## BT_1687 (Sodium pump decarboxylase, gamma subunit) in Bacteroides thetaiotaomicron

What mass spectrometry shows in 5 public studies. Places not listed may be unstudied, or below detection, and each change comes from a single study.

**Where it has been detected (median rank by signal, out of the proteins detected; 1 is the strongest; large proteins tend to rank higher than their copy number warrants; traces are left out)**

- cultured cells; #480 of 1900 (4 studies, 330 to 650)
- cultured cells (Bacteroides thetaiotaomicron with Agathobacter rectalis); #520 of 2000 (1 study)

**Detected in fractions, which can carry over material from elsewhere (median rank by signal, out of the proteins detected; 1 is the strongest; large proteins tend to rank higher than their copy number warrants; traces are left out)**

- cultured cells, membranes; #170 of 3200 (1 study)